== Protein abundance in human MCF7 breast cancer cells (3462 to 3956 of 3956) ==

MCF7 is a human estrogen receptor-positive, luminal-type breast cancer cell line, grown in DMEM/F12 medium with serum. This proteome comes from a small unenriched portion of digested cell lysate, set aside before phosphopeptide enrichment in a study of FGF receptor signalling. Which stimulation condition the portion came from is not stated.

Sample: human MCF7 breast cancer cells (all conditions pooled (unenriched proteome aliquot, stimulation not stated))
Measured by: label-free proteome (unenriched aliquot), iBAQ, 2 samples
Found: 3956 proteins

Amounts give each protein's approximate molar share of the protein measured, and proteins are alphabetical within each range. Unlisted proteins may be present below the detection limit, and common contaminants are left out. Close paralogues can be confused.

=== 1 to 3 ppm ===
gene_name	name
ADGRE5	Adhesion G protein-coupled receptor E5
AFG2A	ATPase family gene 2 protein homolog A
AGAP3	Arf-GAP with GTPase, ANK repeat and PH domain-containing protein 3
AGPS	Alkyldihydroxyacetonephosphate synthase, peroxisomal
AKAP1	A-kinase anchor protein 1, mitochondrial
AKR1D1	Aldo-keto reductase family 1 member D1
ALG1	Chitobiosyldiphosphodolichol beta-mannosyltransferase
ALG11	GDP-Man:Man(3)GlcNAc(2)-PP-Dol alpha-1,2-mannosyltransferase
ANAPC1	Anaphase-promoting complex subunit 1
ANKLE2	Ankyrin repeat and LEM domain-containing protein 2
ANKRD17	Ankyrin repeat domain-containing protein 17
ANLN	Anillin
ANO6	Anoctamin-6
ANPEP	Aminopeptidase N
AP1G2	AP-1 complex subunit gamma-like 2
APP	Amyloid-beta precursor protein
APPL1	DCC-interacting protein 13-alpha
ARAF	Serine/threonine-protein kinase A-Raf
ARFGEF1	Brefeldin A-inhibited guanine nucleotide-exchange protein 1
ARFGEF3	Brefeldin A-inhibited guanine nucleotide-exchange protein 3
ARHGAP5	Rho GTPase-activating protein 5
ARHGEF10	Rho guanine nucleotide exchange factor 10
ARHGEF12	Rho guanine nucleotide exchange factor 12
ARHGEF26	Rho guanine nucleotide exchange factor 26
ARHGEF5	Rho guanine nucleotide exchange factor 5
ARMC8	Armadillo repeat-containing protein 8
ARMCX3	Armadillo repeat-containing X-linked protein 3
ASPSCR1	Tether containing UBX domain for GLUT4
ASRGL1	Isoaspartyl peptidase/L-asparaginase
ATG16L1	Autophagy-related protein 16-1
ATP11C	Phospholipid-transporting ATPase IG
BCAR1	Breast cancer anti-estrogen resistance protein 1
BCR	Breakpoint cluster region protein
BMS1	Ribosome biogenesis protein BMS1 homolog
BOP1	Ribosome biogenesis protein BOP1
BPGM	Bisphosphoglycerate mutase
BRD8	Bromodomain-containing protein 8
BRIP1	Fanconi anemia group J protein
BTAF1	TATA-binding protein-associated factor 172
C2CD5	C2 domain-containing protein 5
CAB39L	Calcium-binding protein 39-like
CAMK2D	Calcium/calmodulin-dependent protein kinase type II subunit delta
CAPN7	Calpain-7
CARD14	Caspase recruitment domain-containing protein 14
CCDC158	Coiled-coil domain-containing protein 158
CDC123	Translation initiation factor eIF2 assembly protein
CDC23	Cell division cycle protein 23 homolog
CDC40	Pre-mRNA-processing factor 17
CDC42BPG	Serine/threonine-protein kinase MRCK gamma
CDK11A	Cyclin-dependent kinase 11A
CDKN2AIP	CDKN2A-interacting protein
CHAMP1	Chromosome alignment-maintaining phosphoprotein 1
CHDH	Choline dehydrogenase, mitochondrial
CNOT4	CCR4-NOT transcription complex subunit 4
CNPY3	Protein canopy homolog 3
COG4	Conserved oligomeric Golgi complex subunit 4
COIL	Coilin
COQ6	Ubiquinone biosynthesis monooxygenase COQ6, mitochondrial
CYFIP2	Cytoplasmic FMR1-interacting protein 2
DAG1	Dystroglycan 1
DBR1	Lariat debranching enzyme
DCP1B	mRNA-decapping enzyme 1B
DDX21	Nucleolar RNA helicase 2
DDX24	ATP-dependent RNA helicase DDX24
DDX59	Probable ATP-dependent RNA helicase DDX59
DENND10/DENND10P1	DENN domain-containing protein 10
DENND4C	DENN domain-containing protein 4C
DHRS9	Dehydrogenase/reductase SDR family member 9
DNAJB12	DnaJ homolog subfamily B member 12
DOP1B	Protein DOP1B
DPCD	Protein DPCD
DPH1	2-(3-amino-3-carboxypropyl)histidine synthase subunit 1
DPYSL3	Dihydropyrimidinase-related protein 3
EBNA1BP2	Probable rRNA-processing protein EBP2
EDEM3	ER degradation-enhancing alpha-mannosidase-like protein 3
EHD2	EH domain-containing protein 2
EHHADH	Peroxisomal bifunctional enzyme
EIF2D	Eukaryotic translation initiation factor 2D
ELOA	Elongin-A
EOGT	EGF domain-specific O-linked N-acetylglucosamine transferase
EPHB4	Ephrin type-B receptor 4
EPM2AIP1	EPM2A-interacting protein 1
EPS8	Epidermal growth factor receptor kinase substrate 8
ERLEC1	Endoplasmic reticulum lectin 1
ESRRA/ESRRB	Steroid hormone receptor ERR1
EXOC6	Exocyst complex component 6
EXOSC9	Exosome complex component RRP45
FADS2	Acyl-CoA 6-desaturase
FAM107B	Protein FAM107B
FAM83B	Protein FAM83B
FANCI	Fanconi anemia group I protein
FBXW9	F-box/WD repeat-containing protein 9
FDFT1	Squalene synthase
FEZ2	Fasciculation and elongation protein zeta-2
FHIP2B	FHF complex subunit HOOK-interacting protein 2B
FHL2	Four and a half LIM domains protein 2
FLOT2	Flotillin-2
FNBP1	Formin-binding protein 1
FOCAD	Focadhesin
FYCO1	FYVE and coiled-coil domain-containing protein 1
GALNT6	Polypeptide N-acetylgalactosaminyltransferase 6
GATAD2A	Transcriptional repressor p66-alpha
GATAD2B	Transcriptional repressor p66-beta
GCC1	GRIP and coiled-coil domain-containing protein 1
GCC2	GRIP and coiled-coil domain-containing protein 2
GEMIN4	Gem-associated protein 4
GGPS1	Geranylgeranyl pyrophosphate synthase
GIT1	ARF GTPase-activating protein GIT1
GIT2	ARF GTPase-activating protein GIT2
GLDC	Glycine dehydrogenase (decarboxylating), mitochondrial
GMIP	GEM-interacting protein
GNPDA2	Glucosamine-6-phosphate deaminase 2
GPSM2	G-protein-signaling modulator 2
GRHL2	Grainyhead-like protein 2 homolog
GTF3C1	General transcription factor 3C polypeptide 1
HEATR1	HEAT repeat-containing protein 1
HEATR3	HEAT repeat-containing protein 3
HELLS	Lymphoid-specific helicase
HERC1	Probable E3 ubiquitin-protein ligase HERC1
HLA-C	HLA class I histocompatibility antigen, C alpha chain
HOOK3	Protein Hook homolog 3
HSD17B11	Estradiol 17-beta-dehydrogenase 11
HSPA13	Heat shock 70 kDa protein 13
IFIT1	Antiviral innate immune response effector IFIT1
IL18	Interleukin-18
INTS1	Integrator complex subunit 1
INTS10	Integrator complex subunit 10
INTS4	Integrator complex subunit 4
IPO11	Importin-11
IRF6	Interferon regulatory factor 6
ITGA6	Integrin alpha-6
JAK1	Tyrosine-protein kinase JAK1
KCTD15	BTB/POZ domain-containing protein KCTD15
KDM2A	Lysine-specific demethylase 2A
KIF15	Kinesin-like protein KIF15
KIF21A	Kinesin-like protein KIF21A
KIF23	Kinesin-like protein KIF23
KIF4A	Chromosome-associated kinesin KIF4A
KLC2	Kinesin light chain 2
KNTC1	Kinetochore-associated protein 1
LAMA5	Laminin subunit alpha-5
LENG8	Leukocyte receptor cluster member 8
LGALS8	Galectin-8
LIG3	DNA ligase 3
LIMCH1	LIM and calponin homology domains-containing protein 1
LMO7	LIM domain only protein 7
LONP2	Lon protease homolog 2, peroxisomal
LPIN3	Phosphatidate phosphatase LPIN3
LRRC8A	Volume-regulated anion channel subunit LRRC8A
LRWD1	Leucine-rich repeat and WD repeat-containing protein 1
LTN1	E3 ubiquitin-protein ligase listerin
LYN	Tyrosine-protein kinase Lyn
MACF1	Microtubule-actin cross-linking factor 1, isoforms 1/2/3/4/5
MAD1L1	Mitotic spindle assembly checkpoint protein MAD1
MADD	MAP kinase-activating death domain protein
MANBA	Beta-mannosidase
MAP4K5	Mitogen-activated protein kinase kinase kinase kinase 5
MAP9	Microtubule-associated protein 9
MAPK8/MAPK10	Mitogen-activated protein kinase 8
MBNL2	Muscleblind-like protein 2
MED1	Mediator of RNA polymerase II transcription subunit 1
MED17	Mediator of RNA polymerase II transcription subunit 17
MIA3	Transport and Golgi organization protein 1 homolog
MINPP1	Multiple inositol polyphosphate phosphatase 1
MLLT1	Protein ENL
MLPH	Melanophilin
MMACHC	Cyanocobalamin reductase / alkylcobalamin dealkylase
MRPL40	Large ribosomal subunit protein mL40
MYO18A	Unconventional myosin-XVIIIa
NAXD	ATP-dependent (S)-NAD(P)H-hydrate dehydratase
NBAS	NBAS subunit of NRZ tethering complex
NBEAL2	Neurobeachin-like protein 2
NDE1	Nuclear distribution protein nudE homolog 1
NDRG2	Protein NDRG2
NDUFAF1	Complex I intermediate-associated protein 30, mitochondrial
NECTIN1	Nectin-1
NEDD4	E3 ubiquitin-protein ligase NEDD4
NEK9	Serine/threonine-protein kinase Nek9
NEXN	Nexilin
NNMT	Nicotinamide N-methyltransferase
NOP58	Nucleolar protein 58
NUB1	NEDD8 ultimate buster 1
NUP107	Nuclear pore complex protein Nup107
NUSAP1	Nucleolar and spindle-associated protein 1
OAS2	2'-5'-oligoadenylate synthase 2
OSBPL5	Oxysterol-binding protein-related protein 5
OTUD4	OTU domain-containing protein 4
OXSM	3-oxoacyl-[acyl-carrier-protein] synthase, mitochondrial
PACSIN1	Protein kinase C and casein kinase substrate in neurons protein 1
PALLD	Palladin
PALS1	Protein PALS1
PALS2	Protein PALS2
PCCA	Propionyl-CoA carboxylase alpha chain, mitochondrial
PHKG2	Phosphorylase b kinase gamma catalytic chain, liver/testis isoform
PIK3C3	Phosphatidylinositol 3-kinase catalytic subunit type 3
PIK3CB	Phosphatidylinositol 4,5-bisphosphate 3-kinase catalytic subunit beta isoform
PIP4K2B	Phosphatidylinositol 5-phosphate 4-kinase type-2 beta
PKP1	Plakophilin-1
PLXNA1	Plexin-A1
PLXNB2	Plexin-B2
PMS2	Mismatch repair endonuclease PMS2
PNKP	Bifunctional polynucleotide phosphatase/kinase
POGZ	Pogo transposable element with ZNF domain
PPFIBP1	Liprin-beta-1
PPIG	Peptidyl-prolyl cis-trans isomerase G
PPIL2	RING-type E3 ubiquitin-protein ligase PPIL2
PPP1R21	Protein phosphatase 1 regulatory subunit 21
PPWD1	Peptidylprolyl isomerase domain and WD repeat-containing protein 1
PRIM1	DNA primase small subunit
PRR12	Proline-rich protein 12
PRRC2C	Protein PRRC2C
PTDSS2	Phosphatidylserine synthase 2
PTPRE	Receptor-type tyrosine-protein phosphatase epsilon
PUM2	Pumilio homolog 2
QRSL1	Glutamyl-tRNA(Gln) amidotransferase subunit A, mitochondrial
RAB43	Ras-related protein Rab-43
RAB6B	Ras-related protein Rab-6B
RABEP2	Rab GTPase-binding effector protein 2
RAD17	Cell cycle checkpoint protein RAD17
RALGAPA1	Ral GTPase-activating protein subunit alpha-1
RBIS	Ribosomal biogenesis factor
RBM28	RNA-binding protein 28
RBSN	Rabenosyn-5
REEP3	Receptor expression-enhancing protein 3
RFC1	Replication factor C subunit 1
RIF1	Telomere-associated protein RIF1
RMDN3	Regulator of microtubule dynamics protein 3
RNF123	E3 ubiquitin-protein ligase RNF123
ROCK1	Rho-associated protein kinase 1
RPS6KA5	Ribosomal protein S6 kinase alpha-5
RRM2B	Ribonucleoside-diphosphate reductase subunit M2 B
RRP15	RRP15-like protein
RUFY2	RUN and FYVE domain-containing protein 2
SCAF8	SR-related and CTD-associated factor 8
SEC61A2/SEC61A1	Protein transport protein Sec61 subunit alpha isoform 2
SFSWAP	Splicing factor, suppressor of white-apricot homolog
SIX4	Homeobox protein SIX4
SLC25A17	Peroxisomal membrane protein PMP34
SLC27A1	Long-chain fatty acid transport protein 1
SLC35F2	Solute carrier family 35 member F2
SLC39A10	Zinc transporter ZIP10
SLC6A15	Sodium-dependent neutral amino acid transporter B(0)AT2
SLMAP	Sarcolemmal membrane-associated protein
SMARCAD1	SWI/SNF-related matrix-associated actin-dependent regulator of chromatin subfamily A containing DEAD/H box 1
SMCHD1	Structural maintenance of chromosomes flexible hinge domain-containing protein 1
SNAP23	Synaptosomal-associated protein 23
SOS1	Son of sevenless homolog 1
SP100	Nuclear autoantigen Sp-100
STBD1	Starch-binding domain-containing protein 1
STEAP4	Metalloreductase STEAP4
STK10	Serine/threonine-protein kinase 10
STK39	STE20/SPS1-related proline-alanine-rich protein kinase
STX3	Syntaxin-3
STXBP5	Syntaxin-binding protein 5
SUOX	Sulfite oxidase, mitochondrial
SWAP70	Switch-associated protein 70
SYNE2	Nesprin-2
SYTL1	Synaptotagmin-like protein 1
TAF7	Transcription initiation factor TFIID subunit 7
TAOK1	Serine/threonine-protein kinase TAO1
TBC1D1	TBC1 domain family member 1
TBC1D2	TBC1 domain family member 2A
TBC1D22A	TBC1 domain family member 22A
TBL3	Transducin beta-like protein 3
TEX2	Testis-expressed protein 2
TFIP11	Tuftelin-interacting protein 11
THADA	tRNA (32-2'-O)-methyltransferase regulator THADA
THBS1	Thrombospondin-1
THTPA	Thiamine-triphosphatase
TIMMDC1	Complex I assembly factor TIMMDC1, mitochondrial
TLK1	Serine/threonine-protein kinase tousled-like 1
TMEM63B	Mechanosensitive cation channel TMEM63B
TMTC3	Protein O-mannosyl-transferase TMTC3
TNS3	Tensin-3
TOP2B	DNA topoisomerase 2-beta
TRAPPC9	Trafficking protein particle complex subunit 9
TRIM26	Tripartite motif-containing protein 26
TRIP10	Cdc42-interacting protein 4
TRMT1	tRNA (guanine(26)-N(2))-dimethyltransferase
TRRAP	Transformation/transcription domain-associated protein
TSPO	Translocator protein
TTC27	Tetratricopeptide repeat protein 27
TTI2	TELO2-interacting protein 2
TXNRD2	Thioredoxin reductase 2, mitochondrial
UACA	Uveal autoantigen with coiled-coil domains and ankyrin repeats
UBE4B	Ubiquitin conjugation factor E4 B
UCKL1	Uridine-cytidine kinase-like 1
UNC13D	Protein unc-13 homolog D
USP4	Ubiquitin carboxyl-terminal hydrolase 4
USP48	Ubiquitin carboxyl-terminal hydrolase 48
UTRN	Utrophin
VCPIP1	Deubiquitinating protein VCPIP1
VPS13C	Intermembrane lipid transfer protein VPS13C
VPS35L	VPS35 endosomal protein-sorting factor-like
VPS39	Vam6/Vps39-like protein
VPS50	Syndetin
VWA8	von Willebrand factor A domain-containing protein 8
WAC	WW domain-containing adapter protein with coiled-coil
WAPL	Wings apart-like protein homolog
WDR3	WD repeat-containing protein 3
WDR33	pre-mRNA 3' end processing protein WDR33
WDR36	WD repeat-containing protein 36
WDR70	WD repeat-containing protein 70
WLS	Protein wntless homolog
WNK2	Serine/threonine-protein kinase WNK2
XAB2	Pre-mRNA-splicing factor SYF1
XPNPEP3	Xaa-Pro aminopeptidase 3
XPO4	Exportin-4
YLPM1	YLP motif-containing protein 1
YTHDC1	YTH domain-containing protein 1
ZC3H4	Zinc finger CCCH domain-containing protein 4
ZC3H7B	Zinc finger CCCH domain-containing protein 7B
ZFYVE19	Abscission/NoCut checkpoint regulator
ZMYM2	Zinc finger MYM-type protein 2
ZNF638	Zinc finger protein 638
ZRANB2	Zinc finger Ran-binding domain-containing protein 2
ZSWIM8	Zinc finger SWIM domain-containing protein 8

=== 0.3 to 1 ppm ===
symbol	protein_name
ABLIM1	Actin-binding LIM protein 1
ACSS1	Acetyl-coenzyme A synthetase 2-like, mitochondrial
AFTPH	Aftiphilin
AGPAT5	1-acyl-sn-glycerol-3-phosphate acyltransferase epsilon
AKAP13	A-kinase anchor protein 13
AKAP9	A-kinase anchor protein 9
ALKBH5	RNA demethylase ALKBH5
AMOT	Angiomotin
ANAPC2	Anaphase-promoting complex subunit 2
ANK1	Ankyrin-1
ARHGAP10	Rho GTPase-activating protein 10
ARID4B	AT-rich interactive domain-containing protein 4B
ATP2C1	Calcium-transporting ATPase type 2C member 1
ATRX	Transcriptional regulator ATRX
BAG2	BAG family molecular chaperone regulator 2
BRD4	Bromodomain-containing protein 4
C2CD2L	Phospholipid transfer protein C2CD2L
CAMSAP1	Calmodulin-regulated spectrin-associated protein 1
CBL	E3 ubiquitin-protein ligase CBL
CD109	CD109 antigen
CDC42BPA	Serine/threonine-protein kinase MRCK alpha
CDK12	Cyclin-dependent kinase 12
CELSR2	Cadherin EGF LAG seven-pass G-type receptor 2
CFL2	Cofilin-2
CHD2	Chromodomain-helicase-DNA-binding protein 2
CHD7	Chromodomain-helicase-DNA-binding protein 7
CHD8	Chromodomain-helicase-DNA-binding protein 8
CIT	Citron Rho-interacting kinase
CLASP1	CLIP-associating protein 1
CLK4/CLK1	Dual specificity protein kinase CLK4
COL12A1	Collagen alpha-1(XII) chain
CPD	Carboxypeptidase D
CTH	Cystathionine gamma-lyase
DAB2IP	Disabled homolog 2-interacting protein
DDHD1	Phospholipase DDHD1
DDX55	ATP-dependent RNA helicase DDX55
DDX60	Probable ATP-dependent RNA helicase DDX60
DHX57	Putative ATP-dependent RNA helicase DHX57
DICER1	Endoribonuclease Dicer
DIP2A	Disco-interacting protein 2 homolog A
DLG5	Disks large homolog 5
DNAAF2	Protein kintoun
DNAH9	Dynein axonemal heavy chain 9
DNM1	Dynamin-1
DOCK6	Dedicator of cytokinesis protein 6
EP300	Histone acetyltransferase p300
EP400	E1A-binding protein p400
EPHX2	Bifunctional epoxide hydrolase 2
ERC1/ERC2	ELKS/Rab6-interacting/CAST family member 1
ERCC6L	DNA excision repair protein ERCC-6-like
FARP1	FERM, ARHGEF and pleckstrin domain-containing protein 1
FREM2	FRAS1-related extracellular matrix protein 2
FRY	Protein furry homolog
FRYL	Protein furry homolog-like
GATB	Glutamyl-tRNA(Gln) amidotransferase subunit B, mitochondrial
GBP1	Guanylate-binding protein 1
GCFC2	Intron Large complex component GCFC2
HELZ	Probable helicase with zinc finger domain
HELZ2	3'-5' exoribonuclease HELZ2
HMMR	Hyaluronan mediated motility receptor
IFIH1	Interferon-induced helicase C domain-containing protein 1
IQGAP3	Ras GTPase-activating-like protein IQGAP3
IQSEC1	IQ motif and SEC7 domain-containing protein 1
KANK2	KN motif and ankyrin repeat domain-containing protein 2
KDM6A	Lysine-specific demethylase 6A
KIF1C	Kinesin-like protein KIF1C
KIF20B	Kinesin-like protein KIF20B
KIFAP3	Kinesin-associated protein 3
KMT2C	Histone-lysine N-methyltransferase 2C
KPNA1	Importin subunit alpha-5
LARP4B	La-related protein 4B
MAGI3	Membrane-associated guanylate kinase, WW and PDZ domain-containing protein 3
MED12	Mediator of RNA polymerase II transcription subunit 12
MED14	Mediator of RNA polymerase II transcription subunit 14
MICAL1	[F-actin]-monooxygenase MICAL1
MKI67	Proliferation marker protein Ki-67
MORC2	ATPase MORC2
MORC3	MORC family CW-type zinc finger protein 3
MOSPD2	Motile sperm domain-containing protein 2
MPRIP	Myosin phosphatase Rho-interacting protein
MRPL45	Large ribosomal subunit protein mL45
MTA1	Metastasis-associated protein MTA1
MTCL2	Microtubule cross-linking factor 2
MTMR12	Myotubularin-related protein 12
NCAPG2	Condensin-2 complex subunit G2
NF1	Neurofibromin
NIBAN1	Protein Niban 1
NIPBL	Nipped-B-like protein
NOC2L	Nucleolar complex protein 2 homolog
NOP56	Nucleolar protein 56
NOTCH2	Neurogenic locus notch homolog protein 2
NT5DC2	5'-nucleotidase domain-containing protein 2
NUF2	Kinetochore protein Nuf2
NUP160	Nuclear pore complex protein Nup160
NUP188	Nucleoporin NUP188
PADI3	Protein-arginine deiminase type-3
PARG	Poly(ADP-ribose) glycohydrolase
PARP14	Protein mono-ADP-ribosyltransferase PARP14
PCDH1	Protocadherin-1
PCM1	Pericentriolar material 1 protein
PDE4DIP	Myomegalin
PGR	Progesterone receptor
PHC3	Polyhomeotic-like protein 3
PHF2	Lysine-specific demethylase PHF2
PHF3	PHD finger protein 3
PHKB	Phosphorylase b kinase regulatory subunit beta
PIK3C2A	Phosphatidylinositol 4-phosphate 3-kinase C2 domain-containing subunit alpha
PIK3R2	Phosphatidylinositol 3-kinase regulatory subunit beta
PIKFYVE	1-phosphatidylinositol 3-phosphate 5-kinase
PLCH1	1-phosphatidylinositol 4,5-bisphosphate phosphodiesterase eta-1
POLA1	DNA polymerase alpha catalytic subunit
PPIP5K1	Inositol hexakisphosphate and diphosphoinositol-pentakisphosphate kinase 1
PPP6R1	Serine/threonine-protein phosphatase 6 regulatory subunit 1
PRRC2A	Protein PRRC2A
PRRC2B	Protein PRRC2B
PSME4	Proteasome activator complex subunit 4
PTGIS	Prostacyclin synthase
RACGAP1	Rac GTPase-activating protein 1
RALGAPA2	Ral GTPase-activating protein subunit alpha-2
RBM15	RNA-binding protein 15
RECQL5	ATP-dependent DNA helicase Q5
RICTOR	Rapamycin-insensitive companion of mTOR
RPAP1	RNA polymerase II-associated protein 1
RPTOR	Regulatory-associated protein of mTOR
RPUSD2	Pseudouridylate synthase RPUSD2
RTN4IP1	NAD(P)H oxidoreductase RTN4IP1, mitochondrial
SAFB	Scaffold attachment factor B1
SAMD9	Sterile alpha motif domain-containing protein 9
SCYL3	Protein-associating with the carboxyl-terminal domain of ezrin
SDAD1	Protein SDA1 homolog
SH3PXD2A	SH3 and PX domain-containing protein 2A
SHCBP1	SHC SH2 domain-binding protein 1
SLC12A7	Solute carrier family 12 member 7
SLC9A1	Sodium/hydrogen exchanger 1
SPART	Spartin
ST3GAL1	CMP-N-acetylneuraminate-beta-galactosamide-alpha-2,3-sialyltransferase 1
TACC1	Transforming acidic coiled-coil-containing protein 1
TANC1	Protein TANC1
TBC1D13	TBC1 domain family member 13
TBC1D2B	TBC1 domain family member 2B
TERF2	Telomeric repeat-binding factor 2
TGS1	Trimethylguanosine synthase
TP53BP1	TP53-binding protein 1
TRAPPC10	Trafficking protein particle complex subunit 10
TRIM24	Transcription intermediary factor 1-alpha
TRIM29	Tripartite motif-containing protein 29
TRIO	Triple functional domain protein
TRIP12	E3 ubiquitin-protein ligase TRIP12
TSC2	Tuberin
TTC17	Tetratricopeptide repeat protein 17
UBA7	Ubiquitin-like modifier-activating enzyme 7
UBE3A	Ubiquitin-protein ligase E3A
UEVLD	Ubiquitin-conjugating enzyme E2 variant 3
URGCP	Up-regulator of cell proliferation
USP19	Ubiquitin carboxyl-terminal hydrolase 19
USP28	Ubiquitin carboxyl-terminal hydrolase 28
VPS13A	Intermembrane lipid transfer protein VPS13A
VPS41	Vacuolar protein sorting-associated protein 41 homolog
WASHC2A	WASH complex subunit 2A
YAP1	Transcriptional coactivator YAP1
ZNFX1	NFX1-type zinc finger-containing protein 1

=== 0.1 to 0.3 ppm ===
gene_name	name
AKAP12	A-kinase anchor protein 12
APBB2	Amyloid beta precursor protein binding family B member 2
DOCK1	Dedicator of cytokinesis protein 1
HECTD1	E3 ubiquitin-protein ligase HECTD1
HK2	Hexokinase-2
MDN1	Midasin
NCOR1	Nuclear receptor corepressor 1
NEB	Nebulin
RASAL1	RasGAP-activating-like protein 1
RBM12B	RNA-binding protein 12B
SMG1	Serine/threonine-protein kinase SMG1
SPECC1	Cytospin-B
SYNJ1	Synaptojanin-1
TACC2	Transforming acidic coiled-coil-containing protein 2
ZZEF1	Zinc finger ZZ-type and EF-hand domain-containing protein 1

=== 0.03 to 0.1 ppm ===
gene	protein
AHNAK2	Protein AHNAK2

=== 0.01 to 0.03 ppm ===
gene_name	name
TTN	Titin